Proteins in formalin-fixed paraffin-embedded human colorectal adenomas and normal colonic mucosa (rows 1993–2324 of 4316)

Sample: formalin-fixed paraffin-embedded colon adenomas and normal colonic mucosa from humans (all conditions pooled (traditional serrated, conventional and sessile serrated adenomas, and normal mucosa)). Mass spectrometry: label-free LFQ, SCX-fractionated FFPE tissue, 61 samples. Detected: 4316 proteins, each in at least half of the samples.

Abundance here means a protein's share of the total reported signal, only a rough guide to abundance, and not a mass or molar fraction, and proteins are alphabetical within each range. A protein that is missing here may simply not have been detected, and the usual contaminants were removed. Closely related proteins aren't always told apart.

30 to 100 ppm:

| gene | name |
| --- | --- |
| ACSF3 | Malonate--CoA ligase ACSF3, mitochondrial |
| AKAP9 | A-kinase anchor protein 9 |
| ALDH4A1 | Delta-1-pyrroline-5-carboxylate dehydrogenase, mitochondrial |
| ARFGAP3 | ADP-ribosylation factor GTPase-activating protein 3 |
| COPS5 | COP9 signalosome complex subunit 5 |
| DLG1 | Disks large homolog 1 |
| FKBP9 | Peptidyl-prolyl cis-trans isomerase FKBP9 |
| GSDMD | Gasdermin-D |
| KPNA4 | Importin subunit alpha-3 |
| MRE11 | Double-strand break repair protein MRE11 |
| MRPS7 | Small ribosomal subunit protein uS7m |
| NCBP1 | Nuclear cap-binding protein subunit 1 |
| NUP214 | Nuclear pore complex protein Nup214 |
| PDLIM3 | PDZ and LIM domain protein 3 |
| PDS5A | Sister chromatid cohesion protein PDS5 homolog A |
| PPIH | Peptidyl-prolyl cis-trans isomerase H |
| SERPINF1 | Pigment epithelium-derived factor |
| STIM1 | Stromal interaction molecule 1 |
| SUMF2 | Inactive C-alpha-formylglycine-generating enzyme 2 |
| SYNJ2 | Synaptojanin-2 |
| TAP1 | Antigen peptide transporter 1 |
| TP53BP1 | TP53-binding protein 1 |
| TXLNA | Alpha-taxilin |

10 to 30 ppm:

| gene | description |
| --- | --- |
| A1BG | Alpha-1B-glycoprotein |
| AAMDC | Mth938 domain-containing protein |
| AARS2 | Alanine--tRNA ligase, mitochondrial |
| ABCF3 | ATP-binding cassette sub-family F member 3 |
| ACOT7 | Cytosolic acyl coenzyme A thioester hydrolase |
| ACTR1B | Beta-centractin |
| ADK | Adenosine kinase |
| ADRM1 | Proteasomal ubiquitin receptor ADRM1 |
| AHSG | Alpha-2-HS-glycoprotein |
| AIF1 | Allograft inflammatory factor 1 |
| AIP | peptidylprolyl isomerase |
| AKAP1 | A-kinase anchor protein 1, mitochondrial |
| ANKFY1 | Rabankyrin-5 |
| ANP32E | Acidic leucine-rich nuclear phosphoprotein 32 family member E |
| AP1S1 | AP-1 complex subunit sigma-1A |
| AP3M1 | AP-3 complex subunit mu-1 |
| AP3S1 | AP-3 complex subunit sigma-1 |
| APOC1 | Apolipoprotein C-I |
| APOD | Apolipoprotein D |
| APOH | Beta-2-glycoprotein 1 |
| APPL2 | DCC-interacting protein 13-beta |
| ARHGAP18 | Rho GTPase-activating protein 18 |
| ARHGAP4 | Rho GTPase-activating protein 4 |
| ARPC5L | Actin-related protein 2/3 complex subunit 5-like protein |
| ASCC3 | Activating signal cointegrator 1 complex subunit 3 |
| ATP6V0D1 | V-type proton ATPase subunit d 1 |
| ATP6V1C1 | V-type proton ATPase subunit C 1 |
| ATXN2L | Ataxin-2-like protein |
| BAG6 | Large proline-rich protein BAG6 |
| BAZ1B | Tyrosine-protein kinase BAZ1B |
| BCKDHA | 2-oxoisovalerate dehydrogenase subunit alpha, mitochondrial |
| BIN1 | Myc box-dependent-interacting protein 1 |
| BRI3BP | BRI3-binding protein |
| C11orf54 | Ester hydrolase C11orf54 |
| C1QC | Complement C1q subcomponent subunit C |
| CA12 | Carbonic anhydrase 12 |
| CALB2 | Calretinin |
| CARHSP1 | Calcium-regulated heat-stable protein 1 |
| CARM1 | Histone-arginine methyltransferase CARM1 |
| CASP7 | Caspase-7 |
| CCDC124 | Coiled-coil domain-containing protein 124 |
| CD14 | Monocyte differentiation antigen CD14 |
| CD63 | CD63 antigen |
| CDK11B | Cyclin-dependent kinase 11B |
| CDS2 | Phosphatidate cytidylyltransferase 2 |
| CES1 | Liver carboxylesterase 1 |
| CHMP2A | Charged multivesicular body protein 2a |
| CHMP5 | Charged multivesicular body protein 5 |
| CISD2 | CDGSH iron-sulfur domain-containing protein 2 |
| CLASP2 | CLIP-associating protein 1 |
| CLMN | Calmin |
| CLPX | ATP-dependent clpX-like chaperone, mitochondrial |
| CLYBL | Citramalyl-CoA lyase, mitochondrial |
| COG1 | Conserved oligomeric Golgi complex subunit 1 |
| COL15A1 | Collagen alpha-1(XV) chain |
| COMMD9 | COMM domain-containing protein 9 |
| COPG2 | Coatomer subunit gamma-2 |
| COPS2 | COP9 signalosome complex subunit 2 |
| COQ5 | 2-methoxy-6-polyprenyl-1,4-benzoquinol methylase, mitochondrial |
| CPOX | Oxygen-dependent coproporphyrinogen-III oxidase, mitochondrial |
| CRAT | Carnitine O-acetyltransferase |
| CRIP2 | Cysteine-rich protein 2 |
| CSTF2 | Cleavage stimulation factor subunit 2 |
| CUL2 | Cullin-2 |
| CUL5 | Cullin-5 |
| DBT | Lipoamide acyltransferase component of branched-chain alpha-keto acid dehydrogenase complex, mitochondrial |
| DDX27 | Probable ATP-dependent RNA helicase DDX27 |
| DERA | Deoxyribose-phosphate aldolase |
| DGAT1 | Diacylglycerol O-acyltransferase 1 |
| DHRS11 | Dehydrogenase/reductase SDR family member 11 |
| DHRS4 | Dehydrogenase/reductase SDR family member 4 |
| DIAPH2 | Protein diaphanous homolog 2 |
| DIS3 | Exosome complex exonuclease RRP44 |
| DNAJA3 | DnaJ homolog subfamily A member 3, mitochondrial |
| DNAJC11 | DnaJ homolog subfamily C member 11 |
| DNAJC13 | DnaJ homolog subfamily C member 13 |
| DOCK7 | Dedicator of cytokinesis protein 7 |
| DOP1B | Protein DOP1B |
| DPP4 | Dipeptidyl peptidase 4 |
| DUSP3 | Dual specificity protein phosphatase 3 |
| DYNLL2 | Dynein light chain 2, cytoplasmic |
| ECI2 | Enoyl-CoA delta isomerase 2 |
| EEF1E1 | Eukaryotic translation elongation factor 1 epsilon-1 |
| EIF2B2 | Translation initiation factor eIF2B subunit beta |
| EIF2B4 | Translation initiation factor eIF2B subunit delta |
| EIF3M | Eukaryotic translation initiation factor 3 subunit M |
| EIF4E | Eukaryotic translation initiation factor 4E |
| EIF4G3 | Eukaryotic translation initiation factor 4 gamma 3 |
| EMC2 | ER membrane protein complex subunit 2 |
| ENSA | Alpha-endosulfine |
| EPB42 | Protein 4.2 |
| EPHB3 | Ephrin type-B receptor 3 |
| ERLIN1 | Erlin-1 |
| FABP4 | Fatty acid-binding protein, adipocyte |
| FAF2 | FAS-associated factor 2 |
| FAHD1 | Oxaloacetate tautomerase FAHD1, mitochondrial |
| FAM114A1 | Protein NOXP20 |
| FBLIM1 | Filamin-binding LIM protein 1 |
| FBLN5 | Fibulin-5 |
| FIS1 | Mitochondrial fission 1 protein |
| FXR1 | RNA-binding protein FXR1 |
| GALK2 | N-acetylgalactosamine kinase |
| GATAD2A | Transcriptional repressor p66-alpha |
| GBA1 | Lysosomal acid glucosylceramidase |
| GGCT | Gamma-glutamylcyclotransferase |
| GIPC2 | PDZ domain-containing protein GIPC2 |
| GLRX | Glutaredoxin-1 |
| GNB2 | Guanine nucleotide-binding protein G(I)/G(S)/G(T) subunit beta-2 |
| GNG5 | Guanine nucleotide-binding protein G(I)/G(S)/G(O) subunit gamma-5 |
| GNPDA1 | Glucosamine-6-phosphate deaminase 1 |
| GOLPH3 | Golgi phosphoprotein 3 |
| GRIPAP1 | GRIP1-associated protein 1 |
| GSDML | Gasdermin-like isoform GSDML1 |
| GSKIP | GSK3B-interacting protein |
| GSTM1 | Glutathione S-transferase Mu 1 |
| HDGFL2 | Hepatoma-derived growth factor-related protein 2 |
| HID1 | Protein HID1 |
| HPCAL1 | Hippocalcin-like protein 1 |
| HTT | Huntingtin |
| IBA57 | Iron-sulfur cluster assembly factor IBA57, mitochondrial |
| IGFBP2 | Insulin-like growth factor-binding protein 2 |
| IPO9 | Importin-9 |
| ITGA1 | Integrin alpha-1 |
| ITGA3 | Integrin alpha-3 |
| KIAA1033 | KIAA1033 protein |
| KPNA1 | Importin subunit alpha-5 |
| LACTB | Serine beta-lactamase-like protein LACTB, mitochondrial |
| LCMT1 | Leucine carboxyl methyltransferase 1 |
| LEMD2 | LEM domain-containing protein 2 |
| LGMN | Legumain |
| LIG3 | DNA ligase 3 |
| LNPEP | Leucyl-cystinyl aminopeptidase |
| LPCAT3 | Lysophospholipid acyltransferase 5 |
| LRRFIP2 | Leucine-rich repeat flightless-interacting protein 2 |
| LUC7L3 | Luc7-like protein 3 |
| LUZP1 | Leucine zipper protein 1 |
| LXN | Latexin |
| LYPLA2 | Acyl-protein thioesterase 2 |
| M6PR | Cation-dependent mannose-6-phosphate receptor |
| MAN1A1 | Mannosyl-oligosaccharide 1,2-alpha-mannosidase IA |
| MAP2K3 | Dual specificity mitogen-activated protein kinase kinase 3 |
| MCM5 | DNA replication licensing factor MCM5 |
| MGST3 | Glutathione S-transferase 3, mitochondrial |
| MIA2 | Melanoma inhibitory activity protein 2 |
| MIPEP | Mitochondrial intermediate peptidase |
| MIX23 | Protein MIX23 |
| MOB1A | MOB kinase activator 1A |
| MRPL1 | Large ribosomal subunit protein uL1m |
| MRPL13 | Large ribosomal subunit protein uL13m |
| MRPL14 | Large ribosomal subunit protein uL14m |
| MRPL15 | Large ribosomal subunit protein uL15m |
| MRPL16 | Large ribosomal subunit protein uL16m |
| MRPL17 | Large ribosomal subunit protein bL17m |
| MRPL18 | Large ribosomal subunit protein uL18m |
| MRPL20 | Large ribosomal subunit protein bL20m |
| MRPL44 | Large ribosomal subunit protein mL44 |
| MRPL45 | Large ribosomal subunit protein mL45 |
| MRPL46 | Large ribosomal subunit protein mL46 |
| MRPL47 | Large ribosomal subunit protein uL29m |
| MRPL50 | Large ribosomal subunit protein mL50 |
| MRPL9 | Large ribosomal subunit protein bL9m |
| MRPS18A | Large ribosomal subunit protein mL66 |
| MRPS23 | Small ribosomal subunit protein mS23 |
| MRPS31 | Small ribosomal subunit protein mS31 |
| MRPS5 | Small ribosomal subunit protein uS5m |
| MVD | Diphosphomevalonate decarboxylase |
| MYADM | Myeloid-associated differentiation marker |
| MYCBP | c-Myc-binding protein |
| MYG1 | MYG1 exonuclease |
| MYO5C | Unconventional myosin-Vc |
| NAA10 | N-alpha-acetyltransferase 10 |
| NAA50 | N-alpha-acetyltransferase 50 |
| NADSYN1 | Glutamine-dependent NAD(+) synthetase |
| NAPG | Gamma-soluble NSF attachment protein |
| NAT2 | Arylamine N-acetyltransferase 2 |
| NCEH1 | Neutral cholesterol ester hydrolase 1 |
| NCSTN | Nicastrin |
| NDUFA12 | NADH dehydrogenase [ubiquinone] 1 alpha subcomplex subunit 12 |
| NDUFB5 | NADH dehydrogenase [ubiquinone] 1 beta subcomplex subunit 5, mitochondrial |
| NDUFB7 | NADH dehydrogenase [ubiquinone] 1 beta subcomplex subunit 7 |
| NDUFS5 | NADH dehydrogenase [ubiquinone] iron-sulfur protein 5 |
| NDUFS6 | NADH dehydrogenase [ubiquinone] iron-sulfur protein 6, mitochondrial |
| NEMF | Ribosome quality control complex subunit NEMF |
| NFKB1 | Nuclear factor NF-kappa-B p105 subunit |
| NIBAN1 | Protein Niban 1 |
| NPC2 | NPC intracellular cholesterol transporter 2 |
| NT5DC1 | 5'-nucleotidase domain-containing protein 1 |
| NTPCR | Cancer-related nucleoside-triphosphatase |
| NUP133 | Nuclear pore complex protein Nup133 |
| NUP98 | Nuclear pore complex protein Nup98-Nup96 |
| NUTF2 | Nuclear transport factor 2 |
| OCIAD2 | OCIA domain-containing protein 2 |
| OGT | UDP-N-acetylglucosamine--peptide N-acetylglucosaminyltransferase 110 kDa subunit |
| PBDC1 | Protein PBDC1 |
| PBLD | Phenazine biosynthesis-like domain-containing protein |
| PBXIP1 | Pre-B-cell leukemia transcription factor-interacting protein 1 |
| PCID2 | PCI domain-containing protein 2 |
| PCK1 | Phosphoenolpyruvate carboxykinase, cytosolic [GTP] |
| PCYT1A | Choline-phosphate cytidylyltransferase A |
| PDHX | Pyruvate dehydrogenase protein X component, mitochondrial |
| PFAS | Phosphoribosylformylglycinamidine synthase |
| PFDN5 | Prefoldin subunit 5 |
| PFKM | ATP-dependent 6-phosphofructokinase, muscle type |
| PIP4K2C | Phosphatidylinositol 5-phosphate 4-kinase type-2 gamma |
| PITHD1 | PITH domain-containing protein 1 |
| PITPNA | Phosphatidylinositol transfer protein alpha isoform |
| PLCG2 | 1-phosphatidylinositol 4,5-bisphosphate phosphodiesterase gamma-2 |
| PLOD3 | Multifunctional procollagen lysine hydroxylase and glycosyltransferase LH3 |
| PNPO | Pyridoxine-5'-phosphate oxidase |
| POGLUT1 | Protein O-glucosyltransferase 1 |
| POLDIP3 | Polymerase delta-interacting protein 3 |
| POLR2H | DNA-directed RNA polymerases I, II, and III subunit RPABC3 |
| PON2 | Serum paraoxonase/arylesterase 2 |
| PPAT | Amidophosphoribosyltransferase |
| PPID | Peptidyl-prolyl cis-trans isomerase D |
| PPIF | Peptidyl-prolyl cis-trans isomerase F, mitochondrial |
| PPME1 | Protein phosphatase methylesterase 1 |
| PRPF3 | U4/U6 small nuclear ribonucleoprotein Prp3 |
| PRPF31 | U4/U6 small nuclear ribonucleoprotein Prp31 |
| PSMD9 | 26S proteasome non-ATPase regulatory subunit 9 |
| PSMF1 | Proteasome inhibitor PI31 subunit |
| PTER | N-acetyltaurine hydrolase |
| PTPN11 | Tyrosine-protein phosphatase non-receptor type 11 |
| PTPRA | Receptor-type tyrosine-protein phosphatase alpha |
| PXN | Paxillin |
| PYCR2 | Pyrroline-5-carboxylate reductase 2 |
| Q59E90 | Alpha-mannosidase |
| Q9NXW1 | Translationally-controlled tumor protein |
| RAB3D | Ras-related protein Rab-3D |
| RAB3GAP1 | Rab3 GTPase-activating protein catalytic subunit |
| RAB3GAP2 | Rab3 GTPase-activating protein non-catalytic subunit |
| RAD21 | Double-strand-break repair protein rad21 homolog |
| RALGAPB | Ral GTPase-activating protein subunit beta |
| RANBP3 | Ran-binding protein 3 |
| RAP1GDS1 | Rap1 GTPase-GDP dissociation stimulator 1 |
| RAP2B | Ras-related protein Rap-2b |
| RBBP4 | Histone-binding protein RBBP4 |
| RBM10 | RNA-binding protein 10 |
| RBM17 | Splicing factor 45 |
| RBM3 | RNA-binding protein 3 |
| RDH13 | Retinol dehydrogenase 13 |
| REXO2 | Oligoribonuclease, mitochondrial |
| RMDN3 | Regulator of microtubule dynamics protein 3 |
| RNPS1 | RNA-binding protein with serine-rich domain 1 |
| ROCK1 | Rho-associated protein kinase 1 |
| RTCA | RNA 3'-terminal phosphate cyclase |
| RUFY1 | RUN and FYVE domain-containing protein 1 |
| SART1 | U4/U6.U5 tri-snRNP-associated protein 1 |
| SCAMP2 | Secretory carrier-associated membrane protein 2 |
| SCAMP3 | Secretory carrier-associated membrane protein 3 |
| SCCPDH | Saccharopine dehydrogenase-like oxidoreductase |
| SCO2 | Protein SCO2 homolog, mitochondrial |
| SCYL2 | SCY1-like protein 2 |
| SEPTIN8 | Septin-8 |
| SF3A2 | Splicing factor 3A subunit 2 |
| SF3B6 | Splicing factor 3B subunit 6 |
| SH3GL1 | Endophilin-A2 |
| SKIC2 | Superkiller complex protein 2 |
| SKIC3 | Superkiller complex protein 3 |
| SLC44A1 | Choline transporter-like protein 1 |
| SLC44A2 | Choline transporter-like protein 2 |
| SMARCA2 | SWI/SNF-related matrix-associated actin-dependent regulator of chromatin subfamily A member 2 |
| SMARCE1 | SWI/SNF-related matrix-associated actin-dependent regulator of chromatin subfamily E member 1 |
| SMCHD1 | Structural maintenance of chromosomes flexible hinge domain-containing protein 1 |
| SNRPF | Small nuclear ribonucleoprotein F |
| SNRPG/SNRPGP15 | Small nuclear ribonucleoprotein G |
| SNTB2 | Beta-2-syntrophin |
| SNX12 | Sorting nexin-12 |
| SNX4 | Sorting nexin-4 |
| SPRYD4 | SPRY domain-containing protein 4 |
| SPTLC1 | Serine palmitoyltransferase 1 |
| STARD10 | START domain-containing protein 10 |
| STK39 | STE20/SPS1-related proline-alanine-rich protein kinase |
| STX4 | Syntaxin-4 |
| SUPT5H | Transcription elongation factor SPT5 |
| SVIL | Supervillin |
| SYNE1 | Nesprin-1 |
| TACC1 | Transforming acidic coiled-coil-containing protein 1 |
| TBCE | Tubulin-specific chaperone E |
| TBXAS1 | Thromboxane-A synthase |
| TDP2 | Tyrosyl-DNA phosphodiesterase 2 |
| THY1 | Thy-1 membrane glycoprotein |
| TIAL1 | Nucleolysin TIAR |
| TMED4 | Transmembrane emp24 domain-containing protein 4 |
| TMED5 | Transmembrane emp24 domain-containing protein 5 |
| TMEM30B | Cell cycle control protein 50B |
| TMEM33 | Transmembrane protein 33 |
| TNPO3 | Transportin-3 |
| TOMM20 | Mitochondrial import receptor subunit TOM20 homolog |
| TRAM1 | Translocating chain-associated membrane protein 1 |
| TRIOBP | TRIO and F-actin-binding protein |
| TRIP11 | Thyroid receptor-interacting protein 11 |
| TRIR | Telomerase RNA component interacting RNase |
| TRMT10C | tRNA methyltransferase 10 homolog C |
| TUBB3 | Tubulin beta-3 chain |
| TXNRD2 | Thioredoxin reductase 2, mitochondrial |
| U2SURP | U2 snRNP-associated SURP motif-containing protein |
| UAP1 | UDP-N-acetylhexosamine pyrophosphorylase |
| UBA3 | NEDD8-activating enzyme E1 catalytic subunit |
| UBA7 | Ubiquitin-like modifier-activating enzyme 7 |
| UBXN1 | UBX domain-containing protein 1 |
| UBXN4 | UBX domain-containing protein 4 |
| UCHL5 | Ubiquitin carboxyl-terminal hydrolase isozyme L5 |
| UQCRH | Cytochrome b-c1 complex subunit 6, mitochondrial |
| USP39 | Ubiquitin carboxyl-terminal hydrolase 39 |
| WAS | Actin nucleation-promoting factor WAS |
| WASHC5 | WASH complex subunit 5 |
| YBX3 | Y-box-binding protein 3 |
| ZFR | Zinc finger RNA-binding protein |